Title: IGLV7-43 (Immunoglobulin lambda variable 7-43) in Homo sapiens

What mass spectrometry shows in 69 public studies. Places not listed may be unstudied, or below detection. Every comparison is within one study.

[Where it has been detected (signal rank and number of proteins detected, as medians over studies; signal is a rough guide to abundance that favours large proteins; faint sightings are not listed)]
blood serum | no. 120 of 440 (11 studies, middle half 100 to 150)
blood plasma | no. 120 of 390 (26 studies, middle half 76 to 160)
gingival crevicular fluid (Homo sapiens with microbial community) | no. 310 of 2500 (1 study)
mural thrombus | no. 270 of 1700 (1 study)
urine | no. 380 of 1500 (5 studies, 240 to 1600)
olfactory mucosa | no. 590 of 3300 (1 study)
tear fluid | no. 600 of 3000 (3 studies, 590 to 810)
vitreous humor | no. 270 of 560 (1 study)
cerebrospinal fluid | no. 440 of 1300 (4 studies, 160 to 1100)
bronchoalveolar lavage fluid | no. 1000 of 4600 (1 study)
aqueous humor | no. 450 of 900 (2 studies, 270 to 640)
sputum | no. 560 of 960 (1 study)
uterine fluid | no. 1200 of 2400 (1 study)
sonicate fluid | no. 1300 of 2700 (1 study)
colon submucosa/wall | no. 1500 of 3000 (1 study)
infrarenal aorta | no. 1500 of 2300 (1 study)
mitral valve | no. 1800 of 3000 (1 study)
heart | no. 2300 of 4400 (1 study)
interventricular septum | no. 2800 of 5400 (1 study)
colon mucosa | no. 2900 of 4200 (1 study)
esophagus | no. 4000 of 6000 (1 study)
breast tumor | no. 4300 of 6700 (1 study)

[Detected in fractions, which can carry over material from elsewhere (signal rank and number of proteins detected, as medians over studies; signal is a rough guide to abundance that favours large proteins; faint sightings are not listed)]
blood serum, extracellular vesicles (Homo sapiens with Mycobacterium tuberculosis) | no. 76 of 390 (1 study)
blood serum, extracellular vesicles | no. 100 of 580 (2 studies, 76 to 120)
blood plasma, extracellular vesicles | no. 150 of 770 (4 studies, 57 to 200)

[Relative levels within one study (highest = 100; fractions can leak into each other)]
fractions of blood plasma: whole 100, extracellular vesicles 36, depleted of abundant proteins 1

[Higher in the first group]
urine of adult people | CKD stage 3 vs healthy controls | 10-fold (n=6)
urine of adult people | CKD stage 5 vs healthy controls | 11-fold (n=6)
urine of adult people | CKD stage 5 vs CKD stage 1 | 2.9-fold (n=9)
tissue-engineered human veins | reconditioning with whole blood vs decellularized | 5.3-fold (n=15)

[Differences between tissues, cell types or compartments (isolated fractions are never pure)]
Homo sapiens | subacromial bursa vs supraspinatus tendon | 2.9-fold lower (n=7)